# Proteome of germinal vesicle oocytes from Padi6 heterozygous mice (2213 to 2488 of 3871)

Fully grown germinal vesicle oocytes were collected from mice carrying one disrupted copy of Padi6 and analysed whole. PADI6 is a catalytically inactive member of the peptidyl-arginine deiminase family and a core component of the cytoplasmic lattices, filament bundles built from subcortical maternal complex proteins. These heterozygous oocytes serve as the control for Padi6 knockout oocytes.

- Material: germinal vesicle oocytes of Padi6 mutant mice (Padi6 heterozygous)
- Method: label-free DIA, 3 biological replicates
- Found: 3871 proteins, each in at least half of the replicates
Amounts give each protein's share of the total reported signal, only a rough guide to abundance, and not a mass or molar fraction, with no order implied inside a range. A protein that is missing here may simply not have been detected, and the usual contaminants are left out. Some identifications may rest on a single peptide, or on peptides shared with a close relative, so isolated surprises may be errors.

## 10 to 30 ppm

| gene name | name |
| --- | --- |
| Aak1 | AP2-associated protein kinase 1 |
| Abcb9 | ABC-type oligopeptide transporter ABCB9 |
| Abhd4 | (Lyso)-N-acylphosphatidylethanolamine lipase |
| Abraxas2 | BRISC complex subunit Abraxas 2 |
| Acaa2 | 3-ketoacyl-CoA thiolase, mitochondrial |
| Acp5 | Tartrate-resistant acid phosphatase type 5 |
| Acp6 | Lysophosphatidic acid phosphatase type 6 |
| Adh1 | Alcohol dehydrogenase 1 |
| Adprs | ADP-ribosylhydrolase ARH3 |
| Afg2a | ATPase family gene 2 protein homolog A |
| Agpat5 | 1-acyl-sn-glycerol-3-phosphate acyltransferase epsilon |
| Ahcyl1 | S-adenosylhomocysteine hydrolase-like protein 1 |
| Aimp2 | Aminoacyl tRNA synthase complex-interacting multifunctional protein 2 |
| Alkbh7 | Alpha-ketoglutarate-dependent dioxygenase alkB homolog 7, mitochondrial |
| Ankrd27 | Ankyrin repeat domain-containing protein 27 |
| Ankrd44 | Serine/threonine-protein phosphatase 6 regulatory ankyrin repeat subunit B |
| Ap1s1 | AP-1 complex subunit sigma-1A |
| Ap2s1 | AP-2 complex subunit sigma |
| Api5 | Apoptosis inhibitor 5 |
| Arhgap17 | Rho GTPase-activating protein 17 |
| Arhgap28 | Rho GTPase-activating protein 28 |
| Arhgef7 | Rho guanine nucleotide exchange factor 7 |
| Asph | Aspartyl/asparaginyl beta-hydroxylase |
| Atg3 | Ubiquitin-like-conjugating enzyme ATG3 |
| Atox1 | Copper transport protein ATOX1 |
| Atp11c | Phospholipid-transporting ATPase 11C |
| Atp8a2 | Phospholipid-transporting ATPase IB |
| B4galt2 | Beta-1,4-galactosyltransferase 2 |
| Bag4 | BAG family molecular chaperone regulator 4 |
| Becn1 | Beclin-1 |
| Bmpr2 | Bone morphogenetic protein receptor type-2 |
| Brap | BRCA1-associated protein |
| Bub1 | Mitotic checkpoint serine/threonine-protein kinase BUB1 |
| Cad | Multifunctional protein CAD |
| Capns1 | Calpain small subunit 1 |
| Cbr4 | 3-oxoacyl-[acyl-carrier-protein] reductase |
| Cd82 | CD82 antigen |
| Cdc25b | M-phase inducer phosphatase 2 |
| Cdh1 | Cadherin-1 |
| Cdipt | CDP-diacylglycerol--inositol 3-phosphatidyltransferase |
| Chaf1a | Chromatin assembly factor 1 subunit A |
| Chic2 | Cysteine-rich hydrophobic domain-containing protein 2 |
| Chkb | Choline/ethanolamine kinase |
| Clcn5 | H(+)/Cl(-) exchange transporter 5 |
| Clip1 | CAP-Gly domain-containing linker protein 1 |
| Clip2 | CAP-Gly domain-containing linker protein 2 |
| Cnih4 | Protein cornichon homolog 4 |
| Cnpy2 | Protein canopy homolog 2 |
| Cog4 | Conserved oligomeric Golgi complex subunit 4 |
| Cog7 | Conserved oligomeric Golgi complex subunit 7 |
| Cox16 | Cytochrome c oxidase assembly protein COX16 homolog, mitochondrial |
| Cpne1 | Copine-1 |
| Cpsf6 | Cleavage and polyadenylation specificity factor subunit 6 |
| Crkl | Crk-like protein |
| Cryz | Quinone oxidoreductase |
| Ctsb | Cathepsin B |
| Cyb561d2 | Transmembrane reductase CYB561D2 |
| Dazl | Deleted in azoospermia-like |
| Dctn3 | Dynactin subunit 3 |
| Dctn5 | Dynactin subunit 5 |
| Ddx46 | Probable ATP-dependent RNA helicase DDX46 |
| Dhx29 | ATP-dependent RNA helicase DHX29 |
| Dnajb1 | DnaJ homolog subfamily B member 1 |
| Dnajc5 | DnaJ homolog subfamily C member 5 |
| Dnmt3l | DNA (cytosine-5)-methyltransferase 3-like |
| Dock9 | Dedicator of cytokinesis protein 9 |
| Drg2 | Developmentally-regulated GTP-binding protein 2 |
| Dusp12 | Dual specificity protein phosphatase 12 |
| Dynlt1 | Dynein light chain Tctex-type 1 |
| Efcab14 | EF-hand calcium-binding domain-containing protein 14 |
| Eif2b2 | Translation initiation factor eIF2B subunit beta |
| Elmo1 | Engulfment and cell motility protein 1 |
| Emc2 | ER membrane protein complex subunit 2 |
| Emc6 | ER membrane protein complex subunit 6 |
| Exosc4 | Exosome complex component RRP41 |
| Exosc6 | Exosome complex component MTR3 |
| Exosc7 | Exosome complex exonuclease RRP42 |
| Faf2 | FAS-associated factor 2 |
| Fam234a | Protein FAM234A |
| Fam83g | Protein FAM83G |
| Fbxo22 | F-box only protein 22 |
| Fetub | Fetuin-B |
| Fibp | Acidic fibroblast growth factor intracellular-binding protein |
| Fmo5 | Flavin-containing monooxygenase 5 |
| Fn3krp | Ketosamine-3-kinase |
| Fnbp1l | Formin-binding protein 1-like |
| Fzr1 | Fizzy-related protein homolog |
| Gins1 | DNA replication complex GINS protein PSF1 |
| Git1 | ARF GTPase-activating protein GIT1 |
| Gkap1 | G kinase-anchoring protein 1 |
| Gmppa | Mannose-1-phosphate guanylyltransferase regulatory subunit alpha |
| Gosr1 | Golgi SNAP receptor complex member 1 |
| Gpatch11 | G patch domain-containing protein 11 |
| Gpx6 | Glutathione peroxidase 6 |
| Gspt2 | Eukaryotic peptide chain release factor GTP-binding subunit ERF3B |
| H2bc1 | Histone H2B type 1-A |
| H2bc21/H2bc26/H2bu2 | Histone H2B type 2-E |
| Haus4 | HAUS augmin-like complex subunit 4 |
| Hgs | Hepatocyte growth factor-regulated tyrosine kinase substrate |
| Hif1an | Hypoxia-inducible factor 1-alpha inhibitor |
| Hmces | Abasic site processing protein HMCES |
| Hmga2 | High mobility group protein HMGI-C |
| Hmgcl | Hydroxymethylglutaryl-CoA lyase, mitochondrial |
| Hsd17b12 | Very-long-chain 3-oxoacyl-CoA reductase |
| Hspbp1 | Hsp70-binding protein 1 |
| Htt | Huntingtin |
| Ift22 | Intraflagellar transport protein 22 homolog |
| Inha | Inhibin alpha chain |
| Itfg1 | T-cell immunomodulatory protein |
| Itih4 | Inter alpha-trypsin inhibitor, heavy chain 4 |
| Kdsr | 3-ketodihydrosphingosine reductase |
| Kif5b | Kinesin-1 heavy chain |
| Klhl12 | Kelch-like protein 12 |
| Kyat3 | Kynurenine--oxoglutarate transaminase 3 |
| Larp4 | La-related protein 4 |
| Lgalsl2 | Galectin-like protein 2 |
| Lhpp | Phospholysine phosphohistidine inorganic pyrophosphate phosphatase |
| Lmf2 | Lipase maturation factor 2 |
| Lmnb2 | Lamin-B2 |
| Lpcat3 | Lysophospholipid acyltransferase 5 |
| Lrrfip1 | Leucine-rich repeat flightless-interacting protein 1 |
| Lsm14a | Protein LSM14 homolog A |
| Lsm5 | U6 snRNA-associated Sm-like protein LSm5 |
| Luc7l3 | Luc7-like protein 3 |
| Map1lc3a | Microtubule-associated protein 1 light chain 3 alpha |
| Mapk8 | Mitogen-activated protein kinase 8 |
| Marcksl1 | MARCKS-related protein |
| Mlst8 | Target of rapamycin complex subunit LST8 |
| Mmab | Corrinoid adenosyltransferase MMAB |
| Mrpl45 | Large ribosomal subunit protein mL45 |
| Mrps17 | Small ribosomal subunit protein uS17m |
| Mrps34 | Small ribosomal subunit protein mS34 |
| Mtrex | Exosome RNA helicase MTR4 |
| Napg | Gamma-soluble NSF attachment protein |
| Nat14 | Probable N-acetyltransferase 14 |
| Ndufaf5 | Arginine-hydroxylase NDUFAF5, mitochondrial |
| Ndufs6 | NADH dehydrogenase [ubiquinone] iron-sulfur protein 6, mitochondrial |
| Nle1 | Notchless protein homolog 1 |
| Nmral1 | NmrA-like family domain-containing protein 1 |
| Npl | N-acetylneuraminate lyase |
| Ntmt1 | N-terminal Xaa-Pro-Lys N-methyltransferase 1 |
| Nubpl | Iron-sulfur cluster transfer protein NUBPL |
| Nudcd2 | NudC domain-containing protein 2 |
| Nup107 | Nuclear pore complex protein Nup107 |
| Nup58 | Nucleoporin p58/p45 |
| Nup62 | Nuclear pore glycoprotein p62 |
| Oosp2 | Oocyte-secreted protein 2 |
| Oser1 | Oxidative stress-responsive serine-rich protein 1 |
| Pacc1 | Proton-activated chloride channel |
| Pcbp3 | Poly(rC)-binding protein 3 |
| Pcmtd1 | Protein-L-isoaspartate O-methyltransferase domain-containing protein 1 |
| Pcyox1l | Prenylcysteine oxidase 1-like |
| Pcyt1b | Choline-phosphate cytidylyltransferase B |
| Pelo | Protein pelota homolog |
| Pex1 | Peroxisomal ATPase PEX1 |
| Picalm | Phosphatidylinositol-binding clathrin assembly protein |
| Pikfyve | 1-phosphatidylinositol 3-phosphate 5-kinase |
| Pin1 | Peptidyl-prolyl cis-trans isomerase NIMA-interacting 1 |
| Pip4k2c | Phosphatidylinositol 5-phosphate 4-kinase type-2 gamma |
| Plbd1 | Phospholipase B-like 1 |
| Pld1 | Phospholipase D1 |
| Plek | Pleckstrin |
| Plxna1 | Plexin-A1 |
| Pold1 | DNA polymerase delta catalytic subunit |
| Poldip2 | Polymerase delta-interacting protein 2 |
| Polr2c | DNA-directed RNA polymerase II subunit RPB3 |
| Polr2e | DNA-directed RNA polymerases I, II, and III subunit RPABC1 |
| Ppa2 | Inorganic pyrophosphatase 2, mitochondrial |
| Ppp1r11 | E3 ubiquitin-protein ligase PPP1R11 |
| Ppp1r9b | Neurabin-2 |
| Ppp2r2a | Serine/threonine-protein phosphatase 2A 55 kDa regulatory subunit B alpha isoform |
| Ppp2r2d | Serine/threonine-protein phosphatase 2A 55 kDa regulatory subunit B delta isoform |
| Ppp6c | Serine/threonine-protein phosphatase 6 catalytic subunit |
| Ppt1 | Palmitoyl-protein thioesterase 1 |
| Prkd1 | Serine/threonine-protein kinase D1 |
| Prrc2a | Protein PRRC2A |
| Psap | Prosaposin |
| Psmd7 | 26S proteasome non-ATPase regulatory subunit 7 |
| Psmg1 | Proteasome assembly chaperone 1 |
| Ptges2 | Prostaglandin E synthase 2 |
| Ptms | Parathymosin |
| Ptp4a2 | Protein tyrosine phosphatase type IVA 2 |
| Ptprg | Receptor-type tyrosine-protein phosphatase gamma |
| Ptrh2 | Peptidyl-tRNA hydrolase 2, mitochondrial |
| Q3UE31 | Uncharacterized protein KIAA0930 homolog |
| Q6PIU9 | Uncharacterized protein FLJ45252 homolog |
| Q9CYI0 | Protein Njmu-R1 |
| Rab24 | Ras-related protein Rab-24 |
| Rab3il1 | Guanine nucleotide exchange factor for Rab-3A |
| Rap1gap2 | Rap1 GTPase-activating protein 2 |
| Rbm26 | RNA-binding protein 26 |
| Rer1 | Protein RER1 |
| Rexo2 | Oligoribonuclease, mitochondrial |
| Rfc3 | Replication factor C subunit 3 |
| Rfc5 | Replication factor C subunit 5 |
| Rffl | E3 ubiquitin-protein ligase rififylin |
| Rheb | GTP-binding protein Rheb |
| Rimkla | N-acetylaspartylglutamate synthase A |
| Rims3 | Regulating synaptic membrane exocytosis protein 3 |
| Rnf25 | E3 ubiquitin-protein ligase RNF25 |
| Rpap3 | RNA polymerase II-associated protein 3 |
| Rtn4ip1 | NAD(P)H oxidoreductase RTN4IP1, mitochondrial |
| Sarnp | SAP domain-containing ribonucleoprotein |
| Sccpdh | Saccharopine dehydrogenase-like oxidoreductase |
| Scrn2 | Secernin-2 |
| Sdcbp | Syntenin-1 |
| Sec11c | Signal peptidase complex catalytic subunit SEC11C |
| Senp8 | Sentrin-specific protease 8 |
| Sephs1 | Selenide, water dikinase 1 |
| Sephs2 | Selenide, water dikinase 2 |
| Serinc1 | Serine incorporator 1 |
| Serpinh1 | Serpin H1 |
| Sf3a1 | Splicing factor 3A subunit 1 |
| Sf3b4 | Splicing factor 3B subunit 4 |
| Sft2d2 | Vesicle transport protein SFT2B |
| Shmt1 | Serine hydroxymethyltransferase, cytosolic |
| Sirt5 | NAD-dependent protein deacylase sirtuin-5, mitochondrial |
| Slbp | Histone RNA hairpin-binding protein |
| Slc26a6 | Solute carrier family 26 member 6 |
| Slc35b1 | Solute carrier family 35 member B1 |
| Slc39a6 | Zinc transporter ZIP6 |
| Slc7a1 | High affinity cationic amino acid transporter 1 |
| Smarcd2 | SWI/SNF-related matrix-associated actin-dependent regulator of chromatin subfamily D member 2 |
| Smpdl3b | Acid sphingomyelinase-like phosphodiesterase 3b |
| Snap23 | Synaptosomal-associated protein 23 |
| Snx16 | Sorting nexin-16 |
| Spats2 | Spermatogenesis-associated serine-rich protein 2 |
| Spcs1 | Signal peptidase complex subunit 1 |
| Spcs2 | Signal peptidase complex subunit 2 |
| Spry4 | Protein sprouty homolog 4 |
| Spryd7 | SPRY domain-containing protein 7 |
| Srsf5 | Serine/arginine-rich splicing factor 5 |
| Strn3 | Striatin-3 |
| Stxbp4 | Syntaxin-binding protein 4 |
| Surf1 | Surfeit locus protein 1 |
| Tamm41 | Phosphatidate cytidylyltransferase, mitochondrial |
| Timm17a | Mitochondrial import inner membrane translocase subunit Tim17-A |
| Tkfc | Triokinase/FMN cyclase |
| Tmbim1 | Protein lifeguard 3 |
| Tmco1 | Calcium load-activated calcium channel |
| Tmem143 | Transmembrane protein 143 |
| Tmem245 | Transmembrane protein 245 |
| Tmem41b | Transmembrane protein 41B |
| Tmod3 | Tropomodulin-3 |
| Tmpo | Lamina-associated polypeptide 2, isoforms beta/delta/epsilon/gamma |
| Tmx4 | Thioredoxin-related transmembrane protein 4 |
| Tra2a | Transformer-2 protein homolog alpha |
| Trappc1 | Trafficking protein particle complex subunit 1 |
| Trappc13 | Trafficking protein particle complex subunit 13 |
| Trappc2 | Trafficking protein particle complex subunit 2 |
| Trappc4 | Trafficking protein particle complex subunit 4 |
| Tsc2 | Tuberin |
| Twf2 | Twinfilin-2 |
| Txndc15 | Thioredoxin domain-containing protein 15 |
| Ube2c | Ubiquitin-conjugating enzyme E2 C |
| Ube2j1 | Ubiquitin-conjugating enzyme E2 J1 |
| Ublcp1 | Ubiquitin-like domain-containing CTD phosphatase 1 |
| Ubxn8 | UBX domain-containing protein 8 |
| Umps | Uridine 5'-monophosphate synthase |
| Urod | Uroporphyrinogen decarboxylase |
| Usp24 | Ubiquitin carboxyl-terminal hydrolase 24 |
| Usp48 | Ubiquitin carboxyl-terminal hydrolase 48 |
| Usp8 | Ubiquitin carboxyl-terminal hydrolase 8 |
| Vcpip1 | Deubiquitinating protein VCPIP1 |
| Vim | Vimentin |
| Vps33b | Vacuolar protein sorting-associated protein 33B |
| Vps41 | Vacuolar protein sorting-associated protein 41 homolog |
| Vps51 | Vacuolar protein sorting-associated protein 51 homolog |
| Washc2 | WASH complex subunit 2 |
| Wdr33 | pre-mRNA 3' end processing protein WDR33 |
| Wdr7 | WD repeat-containing protein 7 |
| Wdsub1 | WD repeat, SAM and U-box domain-containing protein 1 |
| Xrcc1 | DNA repair protein XRCC1 |
| Yars1 | Tyrosine--tRNA ligase, cytoplasmic |
| Ythdf1 | YTH domain-containing family protein 1 |
| Zfand2b | AN1-type zinc finger protein 2B |